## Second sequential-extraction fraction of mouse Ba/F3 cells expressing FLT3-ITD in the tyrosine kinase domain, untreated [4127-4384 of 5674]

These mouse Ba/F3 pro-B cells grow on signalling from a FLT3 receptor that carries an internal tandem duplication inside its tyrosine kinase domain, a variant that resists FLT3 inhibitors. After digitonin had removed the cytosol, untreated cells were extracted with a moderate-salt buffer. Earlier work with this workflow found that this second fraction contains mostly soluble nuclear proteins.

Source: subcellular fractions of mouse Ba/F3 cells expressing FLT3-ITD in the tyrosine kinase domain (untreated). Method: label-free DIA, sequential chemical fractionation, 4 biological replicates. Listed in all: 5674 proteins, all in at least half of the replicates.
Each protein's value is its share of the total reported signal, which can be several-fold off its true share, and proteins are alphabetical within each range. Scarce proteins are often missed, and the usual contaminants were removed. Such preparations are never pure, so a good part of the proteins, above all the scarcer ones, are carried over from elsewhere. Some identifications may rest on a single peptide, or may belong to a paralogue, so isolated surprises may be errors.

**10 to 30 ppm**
  2310057M21Rik
  Abcc1 – Multidrug resistance-associated protein 1: annotated in: cell membrane and basolateral cell membrane
  Abhd14b – Putative protein-lysine deacylase ABHD14B: annotated in: cytoplasm and nucleus
  Acot2 – Acyl-coenzyme A thioesterase 2, mitochondrial: annotated in: mitochondrion
  Actr6 – Actin-related protein 6: annotated in: cytoplasm and cytoskeleton
  Acy3 – N-acyl-aromatic-L-amino acid amidohydrolase (carboxylate-forming): annotated in: apical cell membrane and cytoplasm
  Add2 – Beta-adducin: annotated in: cytoplasm and cytoskeleton
  Agfg2 – Arf-GAP domain and FG repeat-containing protein 2
  Ahdc1 – Transcription factor Gibbin: annotated in: nucleus and chromosome
  Akt1 – RAC-alpha serine/threonine-protein kinase: annotated in: cytoplasm and nucleus
  Ap5m1 – AP-5 complex subunit mu-1: annotated in: cytoplasm and cytosol
  Arhgap9
  Atp13a1 – Endoplasmic reticulum transmembrane helix translocase: annotated in: endoplasmic reticulum
  Atp1a3 – Sodium/potassium-transporting ATPase subunit alpha-3: annotated in: cell membrane
  B4galt1 – Beta-1,4-galactosyltransferase 1: annotated in: Golgi and cell membrane
  Bcap29 – B-cell receptor-associated protein 29: annotated in: endoplasmic reticulum
  Bnip3 – BCL2/adenovirus E1B 19 kDa protein-interacting protein 3: annotated in: mitochondrion
  Brd9 – Bromodomain-containing protein 9: annotated in: nucleus
  Cabin1
  Cacnb2 – Voltage-dependent L-type calcium channel subunit beta-2: annotated in: cell membrane and sarcolemma
  Casp8ap2 – CASP8-associated protein 2: annotated in: cytoplasm and nucleus
  Ccne2 – G1/S-specific cyclin-E2: annotated in: nucleus
  Cdk5 – Cyclin-dependent kinase 5: annotated in: nucleus and cytoplasm
  Cebpz – CCAAT/enhancer-binding protein zeta: annotated in: nucleus
  Cenpx – Centromere protein X: annotated in: nucleus and chromosome
  Chn2 – Beta-chimaerin: annotated in: membrane
  Ciao2a – Cytosolic iron-sulfur assembly component 2A: annotated in: cytoplasm
  Cmc1 – COX assembly mitochondrial protein homolog: annotated in: mitochondrion
  Cmc2 – COX assembly mitochondrial protein 2 homolog: annotated in: mitochondrion
  Cmya5 – Cardiomyopathy-associated protein 5: annotated in: nucleus and cytoplasm
  Crocc – Rootletin: annotated in: cytoplasm and cytoskeleton
  Cutc – Copper homeostasis protein cutC homolog: annotated in: cytoplasm and nucleus
  Dcp2 – m7GpppN-mRNA hydrolase: annotated in: cytoplasm and p-body
  Dda1 – DET1- and DDB1-associated protein 1
  Ddx10 – Probable ATP-dependent RNA helicase DDX10: annotated in: cytoplasm and nucleus
  Ddx58
  Dennd6a – Protein DENND6A: annotated in: recycling endosome and cytoplasm
  Dph1 – 2-(3-amino-3-carboxypropyl)histidine synthase subunit 1: annotated in: nucleus and cytoplasm
  Efr3a – Protein EFR3 homolog A: annotated in: cell membrane and cytoplasm
  Elk4 – ETS domain-containing protein Elk-4: annotated in: nucleus
  Elp5 – Elongator complex protein 5: annotated in: nucleus and cytoplasm
  Entpd5 – Ectonucleoside triphosphate diphosphohydrolase 5: annotated in: endoplasmic reticulum and secreted
  Erlin2 – Erlin-2: annotated in: endoplasmic reticulum
  Ethe1 – Persulfide dioxygenase ETHE1, mitochondrial: annotated in: cytoplasm and nucleus
  Fads2 – Acyl-CoA 6-desaturase: annotated in: endoplasmic reticulum
  Fbxo5 – F-box only protein 5: annotated in: nucleus and cytoplasm
  Fgd3 – FYVE, RhoGEF and PH domain-containing protein 3: annotated in: cytoplasm and cytoskeleton
  Fra10ac1 – Protein FRA10AC1 homolog: annotated in: nucleus
  Fuca2 – Plasma alpha-L-fucosidase: annotated in: secreted
  Galk2 – N-acetylgalactosamine kinase
  Gm340
  Gmnn – Geminin: annotated in: cytoplasm and nucleus
  Gripap1 – GRIP1-associated protein 1: annotated in: early endosome membrane and recycling endosome membrane
  Gsta4 – Glutathione S-transferase A4: annotated in: cytoplasm
  Herc2 – E3 ubiquitin-protein ligase HERC2: annotated in: cytoplasm and cytoskeleton
  Ikbkg – NF-kappa-B essential modulator: annotated in: cytoplasm and nucleus
  Ing5 – Inhibitor of growth protein 5: annotated in: nucleus and chromosome
  Inppl1 – Phosphatidylinositol 3,4,5-trisphosphate 5-phosphatase 2: annotated in: cytoplasm and cytosol
  Ints6l – Integrator complex subunit 6-like
  Ipo11 – Importin-11: annotated in: cytoplasm and nucleus
  Katnb1 – Katanin p80 WD40 repeat-containing subunit B1: annotated in: cytoplasm and cytoskeleton
  Kctd1 – BTB/POZ domain-containing protein KCTD1: annotated in: nucleus
  Keap1 – Kelch-like ECH-associated protein 1: annotated in: cytoplasm and nucleus
  Kiaa2013 – Uncharacterized protein KIAA2013: annotated in: membrane
  Kifc3 – Kinesin-like protein KIFC3: annotated in: cytoplasm and cytoskeleton
  Klc2 – Kinesin light chain 2: annotated in: cytoplasm and cytoskeleton
  Klhl22 – Kelch-like protein 22: annotated in: cytoplasm and cytosol
  Klhl7 – Kelch-like protein 7: annotated in: nucleus and cytoplasm
  Kptn – KICSTOR complex protein kaptin: annotated in: lysosome and cell projection
  Lmtk2 – Serine/threonine-protein kinase LMTK2: annotated in: membrane
  Lsm11 – U7 snRNA-associated Sm-like protein LSm11: annotated in: nucleus
  Lst1 – Leukocyte-specific transcript 1 protein: annotated in: membrane
  Lyrm4 – LYR motif-containing protein 4: annotated in: mitochondrion and nucleus
  Mecp2 – Methyl-CpG-binding protein 2: annotated in: nucleus
  Mettl6 – tRNA N(3)-cytidine methyltransferase METTL6: annotated in: cytoplasm and nucleus
  Mier2 – Mesoderm induction early response protein 2: annotated in: nucleus
  Mllt10 – Protein AF-10: annotated in: nucleus
  Mms19 – MMS19 nucleotide excision repair protein homolog: annotated in: nucleus and cytoplasm
  Mrpl45 – Large ribosomal subunit protein mL45: annotated in: mitochondrion
  Mrps21 – Small ribosomal subunit protein bS21m: annotated in: mitochondrion
  Mrps26 – Small ribosomal subunit protein mS26: annotated in: mitochondrion
  Mrps36
  Mvp – Major vault protein: annotated in: cytoplasm and nucleus
  Mycn – N-myc proto-oncogene protein: annotated in: nucleus
  Naaa – N-acylethanolamine-hydrolyzing acid amidase: annotated in: lysosome and membrane
  Nae1 – NEDD8-activating enzyme E1 regulatory subunit: annotated in: cell membrane
  Naf1 – H/ACA ribonucleoprotein complex non-core subunit NAF1: annotated in: cytoplasm and nucleus
  Nanp – N-acylneuraminate-9-phosphatase
  Ncdn – Neurochondrin: annotated in: cytoplasm and cytosol
  Ndufv3 – NADH dehydrogenase [ubiquinone] flavoprotein 3, mitochondrial: annotated in: mitochondrion
  Nfs1 – Cysteine desulfurase: annotated in: mitochondrion
  Ngrn – Neugrin: annotated in: nucleus and secreted
  Nipsnap1 – Protein NipSnap homolog 1: annotated in: mitochondrion
  Nme3 – Nucleoside diphosphate kinase 3: annotated in: mitochondrion and cytoplasm
  Notch2 – Neurogenic locus notch homolog protein 2: annotated in: cell membrane and nucleus
  Nphp3 – Nephrocystin-3: annotated in: cell projection and cilium
  Nudt2 – Bis(5'-nucleosyl)-tetraphosphatase [asymmetrical]
  Paox – Peroxisomal N(1)-acetyl-spermine/spermidine oxidase: annotated in: peroxisome and cytoplasm
  Pex3 – Peroxisomal biogenesis factor 3: annotated in: peroxisome
  Pgm3 – Phosphoacetylglucosamine mutase
  Pik3ap1 – Phosphoinositide 3-kinase adapter protein 1: annotated in: cytoplasm and cell membrane
  Pitpnm1 – Membrane-associated phosphatidylinositol transfer protein 1: annotated in: cytoplasm and Golgi
  Pla2g15 – Lysosomal phospholipase A and acyltransferase: annotated in: secreted and lysosome
  Ppp4r3b – Serine/threonine-protein phosphatase 4 regulatory subunit 3B: annotated in: cytoplasm and cytoskeleton
  Prkci – Protein kinase C iota type: annotated in: cytoplasm and membrane
  Psmd10 – 26S proteasome non-ATPase regulatory subunit 10: annotated in: cytoplasm and nucleus
  Psmg4 – Proteasome assembly chaperone 4
  Pten – Phosphatidylinositol 3,4,5-trisphosphate 3-phosphatase and dual-specificity protein phosphatase PTEN: annotated in: cytoplasm and nucleus
  Qtrt1 – Queuine tRNA-ribosyltransferase catalytic subunit 1: annotated in: cytoplasm and mitochondrion
  Rabep2 – Rab GTPase-binding effector protein 2: annotated in: cytoplasm and early endosome
  Ralbp1 – RalA-binding protein 1: annotated in: cell membrane and cytoplasm
  Rbm15b – Putative RNA-binding protein 15B: annotated in: nucleus and nucleoplasm
  Rex1bd – Required for excision 1-B domain-containing protein
  Rmnd5a – E3 ubiquitin-protein ligase RMND5A: annotated in: nucleus and nucleoplasm
  Rnf181 – E3 ubiquitin-protein ligase RNF181
  Rnf187 – E3 ubiquitin-protein ligase RNF187: annotated in: cytoplasm and nucleus
  Rps7 – Small ribosomal subunit protein eS7: annotated in: cytoplasm and cytoskeleton
  Rragc – Ras-related GTP-binding protein C: annotated in: cytoplasm and nucleus
  Rras – Ras-related protein R-Ras: annotated in: cell membrane
  Rrp8 – Ribosomal RNA-processing protein 8: annotated in: nucleus and nucleolus
  Scnm1 – Sodium channel modifier 1: annotated in: nucleus and nucleoplasm
  Scyl3 – Protein-associating with the carboxyl-terminal domain of ezrin: annotated in: cytoplasm and Golgi
  Secisbp2 – Selenocysteine insertion sequence-binding protein 2: annotated in: cytoplasm and nucleus
  Selenof – Selenoprotein F: annotated in: endoplasmic reticulum
  Sell – L-selectin: annotated in: cell membrane
  Sephs2 – Selenide, water dikinase 2
  Ski – Ski oncogene: annotated in: nucleus
  Skiv2l
  Slc4a7 – Sodium bicarbonate cotransporter 3: annotated in: basolateral cell membrane and apical cell membrane
  Smad5 – Mothers against decapentaplegic homolog 5: annotated in: cytoplasm and nucleus
  Smg7 – Nonsense-mediated mRNA decay factor SMG7: annotated in: cytoplasm and nucleus
  Snx11 – Sorting nexin-11: annotated in: cell membrane and endosome
  Spp2 – Secreted phosphoprotein 24: annotated in: secreted
  Sqstm1 – Sequestosome-1: annotated in: cytoplasmic vesicle and autophagosome
  Syne1 – Nesprin-1: annotated in: nucleus and cytoplasm
  Tarbp2 – RISC-loading complex subunit TARBP2: annotated in: cytoplasm and perinuclear region
  Tbc1d22b
  Tfcp2 – Alpha-globin transcription factor CP2: annotated in: nucleus
  Timeless – Protein timeless homolog: annotated in: nucleus and chromosome
  Timm8a1 – Mitochondrial import inner membrane translocase subunit Tim8 A: annotated in: mitochondrion
  Tmc5 – Transmembrane channel-like protein 5: annotated in: membrane
  Trappc6a – Trafficking protein particle complex subunit 6A: annotated in: Golgi and endoplasmic reticulum
  Trim35 – E3 ubiquitin-protein ligase TRIM35: annotated in: cytoplasm and nucleus
  Trmt5 – tRNA (guanine(37)-N(1))-methyltransferase: annotated in: mitochondrion and nucleus
  Tti1 – TELO2-interacting protein 1 homolog: annotated in: cytoplasm
  Usp34 – Ubiquitin carboxyl-terminal hydrolase 34
  Usp45 – Ubiquitin carboxyl-terminal hydrolase 45: annotated in: photoreceptor inner segment and cytoplasm
  Utp23 – rRNA-processing protein UTP23 homolog: annotated in: nucleus and nucleolus
  Wbp2 – WW domain-binding protein 2: annotated in: cytoplasm and nucleus
  Wdr6 – tRNA (34-2'-O)-methyltransferase regulator WDR6: annotated in: cytoplasm
  Xpo6 – Exportin-6: annotated in: nucleus and cytoplasm
  Yars2 – Tyrosine--tRNA ligase, mitochondrial: annotated in: mitochondrion
  Yipf4 – Protein YIPF4: annotated in: Golgi
  Zbed6 – Zinc finger BED domain-containing protein 6: annotated in: nucleus and nucleolus
  Zbtb1 – Zinc finger and BTB domain-containing protein 1: annotated in: nucleus and nucleoplasm
  Zbtb40
  Zfp84
  Znf629 – Zinc finger protein 629: annotated in: nucleus
  Znf787 – Zinc finger protein 787: annotated in: nucleus
  Zrsr2 – U2 small nuclear ribonucleoprotein auxiliary factor 35 kDa subunit-related protein 2: annotated in: nucleus
  Zswim1 – Zinc finger SWIM domain-containing protein 1

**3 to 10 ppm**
  4930430F08Rik
  Akr1c12
  Apip – Methylthioribulose-1-phosphate dehydratase: annotated in: cytoplasm
  Appl1 – DCC-interacting protein 13-alpha: annotated in: early endosome membrane and nucleus
  Arap1 – Arf-GAP with Rho-GAP domain, ANK repeat and PH domain-containing protein 1: annotated in: cytoplasm and Golgi
  Arhgap19 – Rho GTPase-activating protein 19
  Arpc1a – Actin-related protein 2/3 complex subunit 1A: annotated in: cytoplasm and cytoskeleton
  Bcas3 – BCAS3 microtubule associated cell migration factor: annotated in: nucleus and cytoplasm
  Bckdha – 2-oxoisovalerate dehydrogenase subunit alpha, mitochondrial: annotated in: mitochondrion
  Bckdk – Branched-chain alpha-ketoacid dehydrogenase kinase: annotated in: mitochondrion
  Bsdc1 – BSD domain-containing protein 1
  Bst2 – Bone marrow stromal antigen 2: annotated in: Golgi and cell membrane
  Cdkn1a – Cyclin-dependent kinase inhibitor 1: annotated in: cytoplasm and nucleus
  Cep85 – Centrosomal protein of 85 kDa: annotated in: cytoplasm and cytoskeleton
  Csnk1g1 – Casein kinase I isoform gamma-1: annotated in: cytoplasm
  Ctc1 – CST complex subunit CTC1: annotated in: nucleus and chromosome
  Cuedc1 – CUE domain-containing protein 1
  Ddi2 – Protein DDI1 homolog 2: annotated in: cytoplasm and cytosol
  Ddx3y – ATP-dependent RNA helicase DDX3Y: annotated in: cytoplasm and nucleus
  Dnmbp – Dynamin-binding protein: annotated in: cytoplasm and Golgi
  Dph2 – 2-(3-amino-3-carboxypropyl)histidine synthase subunit 2
  Dusp3 – Dual specificity protein phosphatase 3: annotated in: nucleus and cytoplasm
  Eapp – E2F-associated phosphoprotein: annotated in: cytoplasm and nucleus
  Faim – Fas apoptotic inhibitory molecule 1: annotated in: cytoplasm
  Fbxo3 – F-box only protein 3: annotated in: nucleus
  Fez2 – Fasciculation and elongation protein zeta-2
  Gemin6 – Gem-associated protein 6: annotated in: nucleus and nucleoplasm
  Gla – Alpha-galactosidase A: annotated in: lysosome
  Gorasp1 – Golgi reassembly-stacking protein 1: annotated in: Golgi
  Gss – Glutathione synthetase
  H2-DMa – Class II histocompatibility antigen, M alpha chain: annotated in: late endosome membrane and lysosome
  Hddc2 – 5'-deoxynucleotidase HDDC2
  Hint3 – Adenosine 5'-monophosphoramidase HINT3: annotated in: cytoplasm and nucleus
  Hs1bp3 – HCLS1-binding protein 3
  Hspbap1 – HSPB1-associated protein 1: annotated in: cytoplasm
  Kctd10 – BTB/POZ domain-containing adapter for CUL3-mediated RhoA degradation protein 3: annotated in: nucleus
  Klc4 – Kinesin light chain 4: annotated in: cytoplasm and cytoskeleton
  Lats1 – Serine/threonine-protein kinase LATS1: annotated in: cytoplasm and cytoskeleton
  Maea – E3 ubiquitin-protein transferase MAEA: annotated in: cytoplasm and nucleus
  Map2k2 – Dual specificity mitogen-activated protein kinase kinase 2: annotated in: cytoplasm and membrane
  Map2k7 – Dual specificity mitogen-activated protein kinase kinase 7: annotated in: nucleus and cytoplasm
  Meis2 – Homeobox protein Meis2: annotated in: nucleus and cytoplasm
  Mfsd10 – Major facilitator superfamily domain-containing protein 10: annotated in: nucleus and cell membrane
  Mllt6
  Mrpl4 – Large ribosomal subunit protein uL4m: annotated in: mitochondrion
  Mrps17 – Small ribosomal subunit protein uS17m: annotated in: mitochondrion
  Mrps18b – Small ribosomal subunit protein mS40: annotated in: mitochondrion
  Mrps5 – Small ribosomal subunit protein uS5m: annotated in: mitochondrion
  Mrps7 – Small ribosomal subunit protein uS7m: annotated in: mitochondrion
  Mtfr1l – Mitochondrial fission regulator 1-like: annotated in: mitochondrion
  Naa16 – N-alpha-acetyltransferase 16, NatA auxiliary subunit
  Narf – Nuclear prelamin A recognition factor: annotated in: nucleus
  Nol8 – Nucleolar protein 8: annotated in: nucleus and nucleolus
  Nup107 – Nuclear pore complex protein Nup107: annotated in: nucleus and nuclear pore complex
  Ogfod1 – Prolyl 3-hydroxylase OGFOD1: annotated in: cytoplasm and nucleus
  Pdxk – Pyridoxal kinase: annotated in: cytoplasm and cytosol
  Phip – PH-interacting protein: annotated in: nucleus
  Pigs – GPI-anchor transamidase component PIGS: annotated in: endoplasmic reticulum
  Pik3ca – Phosphatidylinositol 4,5-bisphosphate 3-kinase catalytic subunit alpha isoform
  Ppef2 – Serine/threonine-protein phosphatase with EF-hands 2
  Ppm1a – Protein phosphatase 1A: annotated in: nucleus and cytoplasm
  Psmg2 – Proteasome assembly chaperone 2: annotated in: nucleus
  Ptpn23 – Tyrosine-protein phosphatase non-receptor type 23: annotated in: nucleus and cytoplasm
  Ptprj – Receptor-type tyrosine-protein phosphatase eta: annotated in: cell membrane and cell projection
  Rab38 – Ras-related protein Rab-38: annotated in: cell membrane and cytoplasmic vesicle
  Rala – Ras-related protein Ral-A: annotated in: cell membrane and cleavage furrow
  Ranbp10 – Ran-binding protein 10: annotated in: cytoplasm and nucleus
  Rars2 – Probable arginine--tRNA ligase, mitochondrial: annotated in: mitochondrion
  Rest – RE1-silencing transcription factor: annotated in: nucleus and cytoplasm
  Rgcc – Regulator of cell cycle RGCC: annotated in: cytoplasm and nucleus
  Rgs19 – Regulator of G-protein signaling 19: annotated in: membrane
  Sacm1l – Phosphatidylinositol-3-phosphatase SAC1: annotated in: endoplasmic reticulum and Golgi
  Sec16a – Protein transport protein Sec16A: annotated in: endoplasmic reticulum and Golgi
  Setd7 – Histone-lysine N-methyltransferase SETD7: annotated in: nucleus and chromosome
  Sez6l – Seizure 6-like protein: annotated in: cell membrane and endoplasmic reticulum
  Slc30a1 – Proton-coupled zinc antiporter SLC30A1: annotated in: cell membrane and basolateral cell membrane
  Slc7a6os – Probable RNA polymerase II nuclear localization protein SLC7A6OS: annotated in: cytoplasm and nucleus
  Smyd5 – Protein-lysine N-trimethyltransferase SMYD5: annotated in: cytoplasm
  Ssna1 – Microtubule nucleation factor SSNA1: annotated in: nucleus and cytoplasm
  Tatdn1 – Deoxyribonuclease TATDN1: annotated in: nucleus
  Tbc1d1 – TBC1 domain family member 1: annotated in: nucleus
  Tbce – Tubulin-specific chaperone E: annotated in: cytoplasm and cytoskeleton
  Tm9sf1 – Transmembrane 9 superfamily member 1: annotated in: lysosome and cytoplasmic vesicle
  Tnfaip3 – Tumor necrosis factor alpha-induced protein 3: annotated in: cytoplasm and nucleus
  Traf2 – TNF receptor-associated factor 2: annotated in: cytoplasm
  Trappc10 – Trafficking protein particle complex subunit 10: annotated in: Golgi
  Trmt1l – tRNA (guanine(27)-N(2))-dimethyltransferase: annotated in: nucleus and nucleolus
  Tti2 – TELO2-interacting protein 2
  Tyw5 – tRNA wybutosine-synthesizing protein 5
  Ube2h – Ubiquitin-conjugating enzyme E2 H
  Ubr7 – Putative E3 ubiquitin-protein ligase UBR7
  Ufsp2 – Ufm1-specific protease 2: annotated in: endoplasmic reticulum and cytoplasm
  Usp36 – Ubiquitin carboxyl-terminal hydrolase 36: annotated in: nucleus and nucleolus
  Wwox – WW domain-containing oxidoreductase: annotated in: cytoplasm and nucleus
  Yipf3 – Protein YIPF3: annotated in: cell membrane and Golgi
  Zmat5 – Zinc finger matrin-type protein 5: annotated in: nucleus
  Znf451 – E3 SUMO-protein ligase ZNF451: annotated in: nucleus and pml body